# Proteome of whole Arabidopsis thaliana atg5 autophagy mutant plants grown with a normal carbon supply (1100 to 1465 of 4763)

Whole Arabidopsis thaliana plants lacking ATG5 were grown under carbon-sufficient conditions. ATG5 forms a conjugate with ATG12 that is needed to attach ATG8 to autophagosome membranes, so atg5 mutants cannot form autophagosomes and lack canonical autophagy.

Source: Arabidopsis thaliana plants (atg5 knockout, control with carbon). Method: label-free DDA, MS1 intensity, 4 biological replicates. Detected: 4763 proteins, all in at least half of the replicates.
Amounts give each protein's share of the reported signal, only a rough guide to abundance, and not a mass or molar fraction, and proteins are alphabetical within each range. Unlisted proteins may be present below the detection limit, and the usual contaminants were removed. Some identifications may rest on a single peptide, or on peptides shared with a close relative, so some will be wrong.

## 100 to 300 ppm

| Gene | Protein name |
| --- | --- |
| ARP2 | Large ribosomal subunit protein uL3y |
| ASD1 | Alpha-L-arabinofuranosidase 1 |
| AT1G15820.1 | light harvesting complex photosystem II subunit 6 |
| At1g43560 | Thioredoxin Y2, chloroplastic |
| At1g62640 | Beta-ketoacyl-[acyl-carrier-protein] synthase III, chloroplastic |
| At1g75280 | Isoflavone reductase homolog P3 |
| At2g20760 | Clathrin light chain 1 |
| At2g35410 | Putative chloroplast RNA binding protein |
| At2g38770 | MOS4-ASSOCIATED COMPLEX 7, EMBRYO DEFECTIVE 2765 |
| At3g02200 | Eukaryotic translation initiation factor 3 subunit M |
| At3g02760 | Histidine--tRNA ligase, cytoplasmic |
| At3g17940 | Aldose 1-epimerase |
| AT3G19830.4 |  |
| At3g22850 | (thale cress) hypothetical protein |
| AT3G48720.1 | DEFICIENT IN CUTIN FERULATE |
| At3g59020 | Importin beta-like SAD2 homolog |
| At4g27450 | HYPOXIA RESPONSE UNKNOWN PROTEIN 54 |
| At4g29120 | Probable 3-hydroxyisobutyrate dehydrogenase-like 1, mitochondrial |
| AT5G08570.3 |  |
| At5g09620 | Octicosapeptide/Phox/Bem1p family protein |
| At5g42850 | Thioredoxin-like protein Clot |
| ATS1 | Glycerol-3-phosphate acyltransferase, chloroplastic |
| B''BETA | Serine/threonine protein phosphatase 2A regulatory subunit B''beta |
| BPA1 | Binding partner of ACD11 1 |
| CAD7 | Cinnamyl alcohol dehydrogenase 7 |
| CAND1 | Cullin-associated NEDD8-dissociated protein 1 |
| CBR2 | NADH-cytochrome b5 reductase-like protein |
| CLPB3 | Chaperone protein ClpB3, chloroplastic |
| CLPR4 | ATP-dependent Clp protease proteolytic subunit-related protein 4, chloroplastic |
| CYCLASE1 | Cyclase-like protein 1 |
| CYN | Cyanate hydratase |
| CYTB5-E | Cytochrome b5 isoform E |
| CYTC-1 | Cytochrome c-1 |
| DAPB1 | 4-hydroxy-tetrahydrodipicolinate reductase 1, chloroplastic |
| DHDPS2 | 4-hydroxy-tetrahydrodipicolinate synthase 2, chloroplastic |
| DHS1 | Phospho-2-dehydro-3-deoxyheptonate aldolase 1, chloroplastic |
| DJ1B | Protein DJ-1 homolog B |
| DRP2A | Dynamin-2A |
| EMB86 | Alanine--tRNA ligase, chloroplastic/mitochondrial |
| ENODL14 | Early nodulin-like protein 14 |
| ENODL15 | Early nodulin-like protein 15 |
| ERF1-2 | Eukaryotic peptide chain release factor subunit 1-2 |
| FBA4 | Fructose-bisphosphate aldolase 4, cytosolic |
| FER1 | Ferritin-1, chloroplastic |
| FER3 | Ferritin-3, chloroplastic |
| FKBP12 | Peptidyl-prolyl cis-trans isomerase FKBP12 |
| FOLD4 | Bifunctional protein FolD 4, chloroplastic |
| G6PD5 | Glucose-6-phosphate 1-dehydrogenase 5, cytoplasmic |
| GLY3 | Persulfide dioxygenase ETHE1 homolog, mitochondrial |
| GNAT8 | GCN5-related N-acetyltransferase 8 |
| GRXS15 | Monothiol glutaredoxin-S15, mitochondrial |
| HEL | Hevein-like preproprotein |
| HISN1A | ATP phosphoribosyltransferase 1, chloroplastic |
| HOP1 | Hsp70-Hsp90 organizing protein 1 |
| HSBP | Heat shock factor-binding protein |
| HSP70-15 | Heat shock 70 kDa protein 15 |
| KAS2 | 3-oxoacyl-[acyl-carrier-protein] synthase II, chloroplastic |
| LFNR2 | Ferredoxin--NADP reductase, leaf isozyme 2, chloroplastic |
| MTN1 | 5'-methylthioadenosine nucleosidase |
| NTRC | NADPH-dependent thioredoxin reductase 3 |
| P5CSB | Delta-1-pyrroline-5-carboxylate synthase B |
| PAA2 | Proteasome subunit alpha type-6-B |
| PAT | Bifunctional aspartate aminotransferase and glutamate/aspartate-prephenate aminotransferase |
| PATL3 | Patellin-3 |
| PDC2 | Pyruvate decarboxylase 2 |
| PFP-ALPHA2 | Pyrophosphate--fructose 6-phosphate 1-phosphotransferase subunit alpha 2 |
| PPC3 | Phosphoenolpyruvate carboxylase 3 |
| PSAT2 | Phosphoserine aminotransferase 2, chloroplastic |
| PSL5 | Probable glucan 1,3-alpha-glucosidase |
| QCR7-1 | Cytochrome b-c1 complex subunit 7-1, mitochondrial |
| RBOHJ | Putative respiratory burst oxidase homolog protein J |
| RBP45C | Polyadenylate-binding protein RBP45C |
| REC1 | Protein REDUCED CHLOROPLAST COVERAGE 1 |
| RFNR2 | Ferredoxin--NADP reductase, root isozyme 2, chloroplastic |
| RHM2 | Trifunctional UDP-glucose 4,6-dehydratase/UDP-4-keto-6-deoxy-D-glucose 3,5-epimerase/UDP-4-keto-L-rhamnose-reductase RHM2 |
| RNJ | Ribonuclease J |
| RPL18B | Large ribosomal subunit protein eL18y |
| RPL28 | Large ribosomal subunit protein bL28c |
| rpl36 | Large ribosomal subunit protein bL36c |
| RPL8C | Large ribosomal subunit protein uL2x |
| RPS21B | Small ribosomal subunit protein eS21z |
| S-ACP-DES6 | Stearoyl-[acyl-carrier-protein] 9-desaturase 6, chloroplastic |
| SCP2 | Sterol carrier protein 2 |
| SDH2-1 | Succinate dehydrogenase [ubiquinone] iron-sulfur subunit 1, mitochondrial |
| SPS1 | Sucrose-phosphate synthase 1 |
| STR16 | Thiosulfate sulfurtransferase 16, chloroplastic |
| SVR3 | Putative elongation factor TypA-like SVR3, chloroplastic |
| SYNO | Asparagine--tRNA ligase, chloroplastic/mitochondrial |
| TAT | Tyrosine aminotransferase |
| TIF3K1 | Eukaryotic translation initiation factor 3 subunit K |
| TIP1-1 | Aquaporin TIP1-1 |
| TPS7 | Probable alpha,alpha-trehalose-phosphate synthase [UDP-forming] 7 |
| TSA1 | Tryptophan synthase alpha chain, chloroplastic |
| UBC9 | SUMO-conjugating enzyme UBC9 |
| UEV1C | Ubiquitin-conjugating enzyme E2 variant 1C |
| UEV1D | Ubiquitin-conjugating enzyme E2 variant 1D |
| UGP1 | UTP--glucose-1-phosphate uridylyltransferase 1 |
| VAMP714 | Vesicle-associated membrane protein 714 |

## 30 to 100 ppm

| Gene | Protein name |
| --- | --- |
| 4CLL7 | 4-coumarate--CoA ligase-like 7 |
| AAO2 | Indole-3-acetaldehyde oxidase |
| ABCI7 | Protein ABCI7, chloroplastic |
| AE7 | Protein AE7 |
| AHASS1 | Acetolactate synthase small subunit 1, chloroplastic |
| ALEU | Thiol protease aleurain |
| AOC4 | Allene oxide cyclase 4, chloroplastic |
| ASA1 | Anthranilate synthase alpha subunit 1, chloroplastic |
| ASE2 | Amidophosphoribosyltransferase 2, chloroplastic |
| ASNAP2 | Alpha-soluble NSF attachment protein 2 |
| At1g02150 | Pentatricopeptide repeat-containing protein At1g02150 |
| At1g06550 | 3-hydroxyisobutyryl-CoA hydrolase-like protein 5 |
| At1g11930 | Pyridoxal phosphate homeostasis protein |
| At1g22410 | Phospho-2-dehydro-3-deoxyheptonate aldolase |
| At1g29850 | double-stranded DNA-binding family protein |
| At1g33040 | Nascent polypeptide-associated complex subunit alpha-like protein 5 |
| At1g54220 | Dihydrolipoyllysine-residue acetyltransferase component 3 of pyruvate dehydrogenase complex, mitochondrial |
| At1g55090 | Glutamine-dependent NAD(+) synthetase |
| At1g56580 | SMALLER WITH VARIABLE BRANCHES |
| At1g62020 | Coatomer subunit alpha-1 |
| At1g64710 | Alcohol dehydrogenase-like 4 |
| At1g66800 | NAD(P)-binding Rossmann-fold superfamily protein |
| At1g76010 | Uncharacterized protein At1g76010 |
| At1g76140 | Prolyl endopeptidase |
| At1g78830 | EP1-like glycoprotein 2 |
| At1g78850 | EP1-like glycoprotein 3 |
| At2g02050 | NADH dehydrogenase [ubiquinone] 1 beta subcomplex subunit 7 |
| At2g21270 | ubiquitin fusion degradation 1 |
| At2g21385 | unknown protein. |
| At2g21530 | At2g21530 |
| At2g24580 | Probable sarcosine oxidase |
| At2g25280 | Protein MEMO1 |
| AT2G26740.1 | soluble epoxide hydrolase |
| At2g27730 | Uncharacterized protein At2g27730, mitochondrial |
| At2g33255 | Haloacid dehalogenase-like hydrolase domain-containing protein At2g33255 |
| At2g35010 | Thioredoxin O1, mitochondrial |
| At2g44310 | (thale cress) hypothetical protein |
| At2g47970 | NPL4-like protein 2 |
| At3g02730 | Thioredoxin F1, chloroplastic |
| At3g04600 | Tryptophan--tRNA ligase, cytoplasmic |
| At3g06610 | DNA-binding enhancer protein-like protein |
| At3g11930 | UspA domain-containing protein |
| At3g12050 | Uncharacterized protein At3g12050 |
| AT3G12670.1 | CTP synthase 2, embryo defective 2742 |
| At3g15020 | Malate dehydrogenase 2, mitochondrial |
| At3g19010 | Fe2OG dioxygenase domain-containing protein |
| At3g20790 | NAD(P)-binding Rossmann-fold superfamily protein |
| At3g26720 | Alpha-mannosidase At3g26720 |
| At3g45190 | SIT4 phosphatase-associated family protein |
| At3g47110 | Putative receptor-like protein kinase At3g47110 |
| At3g57890 | TBCC domain-containing protein 1 |
| At3g59980 | (thale cress) hypothetical protein |
| At3g60440 | Phosphoglycerate mutase family protein |
| At3g63540 | Thylakoid lumenal 19 kDa protein, chloroplastic |
| At4g09040 | Uncharacterized protein AT4g09040 |
| AT4G16450.1 |  |
| At4g17830 | Acetylornithine deacetylase |
| At4g18440 | Adenylosuccinate lyase |
| At4g18810 | NAD(P)-binding Rossmann-fold superfamily protein |
| At4g29700 | Uncharacterized protein |
| At4g36195 | Prolyl carboxypeptidase like protein |
| At4g37340 | cytochrome P450, family 81, subfamily D, polypeptide 3 |
| At5g06060 | Tropinone reductase homolog At5g06060 |
| AT5G08540.1 |  |
| At5g13850 | Nascent polypeptide-associated complex subunit alpha-like protein 3 |
| At5g13980 | Probable alpha-mannosidase At5g13980 |
| At5g19370 | Rhodanese-like/PpiC domain-containing protein 12, chloroplastic |
| At5g19860 | Uncharacterized protein |
| AT5G26260.1 |  |
| At5g39570 | Uncharacterized protein At5g39570 |
| At5g45170 | Haloacid dehalogenase-like hydrolase (HAD) superfamily protein |
| At5g45510 | Probable disease resistance protein At5g45510 |
| At5g47030 | ATP synthase subunit delta', mitochondrial |
| At5g47570 | NADH dehydrogenase [ubiquinone] 1 beta subcomplex subunit 8, mitochondrial |
| At5g52840 | Probable NADH dehydrogenase [ubiquinone] 1 alpha subcomplex subunit 5, mitochondrial |
| At5g53140 | Probable protein phosphatase 2C 76 |
| At5g57330 | glucose-6-phosphate 1-epimerase |
| At5g58490 | NAD-dependent epimerase/dehydratase domain-containing protein |
| AT5G59613.2 |  |
| At5g64460 | Phosphoglycerate mutase-like protein 1 |
| At5g65750 | 2-oxoglutarate dehydrogenase, E1 component |
| ATJ3 | Chaperone protein dnaJ 3 |
| ATPC1 | ATP synthase gamma chain 1, chloroplastic |
| atpF | ATP synthase subunit b, chloroplastic |
| AXS1 | UDP-D-apiose/UDP-D-xylose synthase 1 |
| BCCP1 | Biotin carboxyl carrier protein of acetyl-CoA carboxylase 1, chloroplastic |
| BGLU16 | Beta-glucosidase 16 |
| BGLU22 | Beta-glucosidase 22 |
| BSL2 | Serine/threonine-protein phosphatase BSL2 |
| CAT1 | Catalase-1 |
| CATHB3 | Cathepsin B-like protease 3 |
| CCR1 | Cinnamoyl-CoA reductase 1 |
| CCT6B | T-complex protein 1 subunit zeta 2 |
| CDA1 | Cytidine deaminase 1 |
| CER2 | Protein ECERIFERUM 2 |
| CHI-B | Basic endochitinase B |
| CHLI2 | Magnesium-chelatase subunit ChlI-2, chloroplastic |
| CID11 | Polyadenylate-binding protein-interacting protein 11 |
| CLMP1 | Protein CLMP1 |
| clpP1 | Chloroplastic ATP-dependent Clp protease proteolytic subunit 1 |
| CLPP2 | ATP-dependent Clp protease proteolytic subunit 2, mitochondrial |
| CP31B | RNA-binding protein CP31B, chloroplastic |
| CPK11 | Calcium-dependent protein kinase 11 |
| CSN3 | COP9 signalosome complex subunit 3 |
| CYC1-1 | Cytochrome c1 1, heme protein, mitochondrial |
| CYP20-1 | Peptidyl-prolyl cis-trans isomerase CYP20-1 |
| CYSD2 | Bifunctional L-3-cyanoalanine synthase/cysteine synthase D2 |
| CYT1 | Mannose-1-phosphate guanylyltransferase 1 |
| DCD | Bifunctional D-cysteine desulfhydrase/1-aminocyclopropane-1-carboxylate deaminase, mitochondrial |
| DIT1 | Dicarboxylate transporter 1, chloroplastic |
| DRG1 | Developmentally-regulated G-protein 1 |
| DRT100 | DNA damage-repair/toleration protein DRT100 |
| DSK2A | Ubiquitin domain-containing protein DSK2a |
| DSP4 | Phosphoglucan phosphatase DSP4, chloroplastic |
| ECR1 | NEDD8-activating enzyme E1 catalytic subunit |
| EIF4A3 | Eukaryotic initiation factor 4A-III homolog |
| EIF6-2 | Eukaryotic translation initiation factor 6-2 |
| EMB2247 | Valine--tRNA ligase, chloroplastic/mitochondrial 2 |
| ERD10 | Dehydrin ERD10 |
| ESM1 | GDSL esterase/lipase ESM1 |
| FBA5 | Fructose-bisphosphate aldolase 5, cytosolic |
| FKBP13 | Peptidyl-prolyl cis-trans isomerase FKBP13, chloroplastic |
| FKBP15-2 | Peptidyl-prolyl cis-trans isomerase FKBP15-2 |
| FRO1 | NADH dehydrogenase [ubiquinone] iron-sulfur protein 4, mitochondrial |
| FSD2 | Superoxide dismutase [Fe] 2, chloroplastic |
| FSD3 | Superoxide dismutase [Fe] 3, chloroplastic |
| FTSZ2-1 | Cell division protein FtsZ homolog 2-1, chloroplastic |
| FYPP1 | Phytochrome-associated serine/threonine-protein phosphatase 1 |
| GAMMACAL1 | Gamma carbonic anhydrase-like 1, mitochondrial |
| GGAT2 | Glutamate--glyoxylate aminotransferase 2 |
| GLX2-2 | Hydroxyacylglutathione hydrolase cytoplasmic |
| GLYR2 | Glyoxylate/succinic semialdehyde reductase 2, chloroplastic |
| GSTU26 | Glutathione S-transferase U26 |
| GWD1 | Alpha-glucan water dikinase 1, chloroplastic |
| GWD3 | Phosphoglucan, water dikinase, chloroplastic |
| HIR3 | Hypersensitive-induced response protein 3 |
| HMT-2 | Homocysteine S-methyltransferase 2 |
| HSK | Homoserine kinase |
| HSP70-16 | Heat shock 70 kDa protein 16 |
| HSP70-17 | Heat shock 70 kDa protein 17 |
| HXK1 | Hexokinase-1 |
| IGMT4 | Indole glucosinolate O-methyltransferase 4 |
| IGMT5 | Indole glucosinolate O-methyltransferase 5 |
| IGPS | Indole-3-glycerol phosphate synthase, chloroplastic |
| ILA | Protein ILITYHIA |
| IMDH2 | 3-isopropylmalate dehydrogenase 2, chloroplastic |
| IMPA1 | Importin subunit alpha-1 |
| IPP1 | Isopentenyl-diphosphate Delta-isomerase I, chloroplastic |
| ISPF | 2-C-methyl-D-erythritol 2,4-cyclodiphosphate synthase, chloroplastic |
| ITPK1 | Inositol-tetrakisphosphate 1-kinase 1 |
| ITPK4 | Inositol 1,3,4-trisphosphate 5/6-kinase 4 |
| JAL11 | Jacalin-related lectin 11 |
| JAL33 | Jacalin-related lectin 33 |
| JAL41 | Jacalin-related lectin 41 |
| JOX2 | Jasmonate-induced oxygenase 2 |
| KDSA1 | 2-dehydro-3-deoxyphosphooctonate aldolase 1 |
| LHCA2 | Photosystem I chlorophyll a/b-binding protein 2, chloroplastic |
| LHCA4 | Chlorophyll a-b binding protein 4, chloroplastic |
| LOX1 | Linoleate 9S-lipoxygenase 1 |
| LPA3 | Protein LPA3 |
| LTP5 | Non-specific lipid-transfer protein 5 |
| MCCA | Methylcrotonoyl-CoA carboxylase subunit alpha, mitochondrial |
| MCCB | Methylcrotonoyl-CoA carboxylase beta chain, mitochondrial |
| MDH2 | Malate dehydrogenase 2, cytoplasmic |
| MES2 | Methylesterase 2 |
| MORC3 | Protein MICRORCHIDIA 3 |
| MRF3 | MA3 DOMAIN-CONTAINING TRANSLATION REGULATORY FACTOR 3 |
| MSR4 | Peptide methionine sulfoxide reductase A4, chloroplastic |
| MYB3R3 | Transcription factor MYB3R-3 |
| NAD7 | NADH dehydrogenase [ubiquinone] iron-sulfur protein 2 |
| NIFS1 | Cysteine desulfurase, mitochondrial |
| NRP1 | NAP1-related protein 1 |
| NTF2 | Nuclear transport factor 2 |
| OMR1 | Threonine dehydratase biosynthetic, chloroplastic |
| OPR1 | 12-oxophytodienoate reductase 1 |
| ORP3C | Oxysterol-binding protein-related protein 3C |
| OST48 | Dolichyl-diphosphooligosaccharide--protein glycosyltransferase 48 kDa subunit |
| OVA2 | Isoleucine--tRNA ligase, chloroplastic/mitochondrial |
| PAT1 | Anthranilate phosphoribosyltransferase, chloroplastic |
| PATL2 | Patellin-2 |
| PEX7 | Peroxisome biogenesis protein 7 |
| PFK4 | ATP-dependent 6-phosphofructokinase 4, chloroplastic |
| PFP-BETA2 | Pyrophosphate--fructose 6-phosphate 1-phosphotransferase subunit beta 2 |
| PHB2 | Prohibitin-2, mitochondrial |
| PHOS34 | Universal stress protein PHOS34 |
| PIP | Proline iminopeptidase |
| PIP1-2 | Aquaporin PIP1-2 |
| PIRL9 | Plant intracellular Ras-group-related LRR protein 9 |
| PK | Pyridoxal kinase |
| PKP3 | Plastidial pyruvate kinase 3, chloroplastic |
| PLAT2 | PLAT domain-containing protein 2 |
| PP2AA3 | Serine/threonine-protein phosphatase 2A 65 kDa regulatory subunit A gamma isoform |
| PPA4 | Soluble inorganic pyrophosphatase 4 |
| psaC | Photosystem I iron-sulfur center |
| PSAF | Photosystem I reaction center subunit III, chloroplastic |
| psbC | Photosystem II CP43 reaction center protein |
| psbH | Photosystem II reaction center protein H |
| PSBO2 | Oxygen-evolving enhancer protein 1-2, chloroplastic |
| PTAC14 | Protein PLASTID TRANSCRIPTIONALLY ACTIVE 14 |
| PTP1 | Protein-tyrosine-phosphatase PTP1 |
| PUMP1 | Mitochondrial uncoupling protein 1 |
| PUR5 | Phosphoribosylformylglycinamidine cyclo-ligase, chloroplastic |
| PURA1 | Transcription factor Pur-alpha 1 |
| PYL1 | Abscisic acid receptor PYL1 |
| PYR1 | Abscisic acid receptor PYR1 |
| QCR6-1 | Cytochrome b-c1 complex subunit 6-1, mitochondrial |
| QPT | Nicotinate-nucleotide pyrophosphorylase [carboxylating], chloroplastic |
| RABA2C | Ras-related protein RABA2c |
| RABB1C | Ras-related protein RABB1c |
| RABG3E | Ras-related protein RABG3e |
| RANBP1B | Ran-binding protein 1 homolog b |
| RBP45A | Polyadenylate-binding protein RBP45A |
| RBP45B | Polyadenylate-binding protein RBP45B |
| RD21B | Probable cysteine protease RD21B |
| RPL13 | Large ribosomal subunit protein uL13c |
| RPL14A | Large ribosomal subunit protein eL14z |
| RPL18AC | Large ribosomal subunit protein eL20x |
| RPL19B | Large ribosomal subunit protein eL19z |
| rpl22 | Large ribosomal subunit protein uL22c |
| rpl23-A | Large ribosomal subunit protein uL23cz/uL23cy |
| RPL31A | Large ribosomal subunit protein eL31z |
| rpl32 | Large ribosomal subunit protein bL32c |
| RPL34B | Large ribosomal subunit protein eL34y |
| RPL35 | Large ribosomal subunit protein bL35c |
| RPL35AB | Large ribosomal subunit protein eL33z |
| RPL35AC | Large ribosomal subunit protein eL33y |
| RPL9D | Large ribosomal subunit protein uL6x |
| RPN2B | 26S proteasome non-ATPase regulatory subunit 1 homolog B |
| RPP1B | Large ribosomal subunit protein P1z |
| RPP2D | Large ribosomal subunit protein P2w |
| rps12-A | Small ribosomal subunit protein uS12cz/uS12cy |
| RPS14C | Small ribosomal subunit protein uS11x |
| RPS21C | Small ribosomal subunit protein eS21y |
| RPS5A | Small ribosomal subunit protein uS7z |
| RPS6 | Small ribosomal subunit protein bS6c |
| SBE2.2 | 1,4-alpha-glucan-branching enzyme 2-2, chloroplastic/amyloplastic |
| SBT1.7 | Subtilisin-like protease SBT1.7 |
| SBT2.2 | Subtilisin-like protease SBT2.2 |
| SDH5 | Succinate dehydrogenase subunit 5, mitochondrial |
| SDH6 | Succinate dehydrogenase subunit 6, mitochondrial |
| SDR1 | (+)-neomenthol dehydrogenase |
| SEC13A | Protein transport protein SEC13 homolog A |
| SEC23F | Protein transport protein SEC23 F |
| SGT1B | Protein SGT1 homolog B |
| SKP1A | SKP1-like protein 1A |
| SPP | Stromal processing peptidase, chloroplastic |
| TIC22 | Protein TIC 22, chloroplastic |
| TL17 | Thylakoid lumenal 17.4 kDa protein, chloroplastic |
| TOC159 | Translocase of chloroplast 159, chloroplastic |
| TOC75-3 | Protein TOC75-3, chloroplastic |
| TUBA6 | Tubulin alpha-6 chain |
| UAH | Ureidoglycolate hydrolase |
| UBP14 | Ubiquitin carboxyl-terminal hydrolase 14 |
| UGGT | UDP-glucose:glycoprotein glucosyltransferase |
| UGT74F2 | UDP-glycosyltransferase 74F2 |
| UGT78D1 | Flavonol-3-O-rhamnosyltransferase |
| UGT85A2 | UDP-glycosyltransferase 85A2 |
| UKL2 | Uridine/cytidine kinase UKL1, chloroplastic |
| VAMP722 | Vesicle-associated membrane protein 722 |
| VCS | Enhancer of mRNA-decapping protein 4 |
| VHA-a3 | V-type proton ATPase subunit a3 |
| VHA-D | V-type proton ATPase subunit D |
| VIPP1 | Membrane-associated protein VIPP1, chloroplastic |
| VLN4 | Villin-4 |
| WDR12 | Ribosome biogenesis protein WDR12 homolog |
| WHY3 | Single-stranded DNA-binding protein WHY3, chloroplastic |
| XTH7 | Probable xyloglucan endotransglucosylase/hydrolase protein 7 |
| ZDS1 | Zeta-carotene desaturase, chloroplastic/chromoplastic |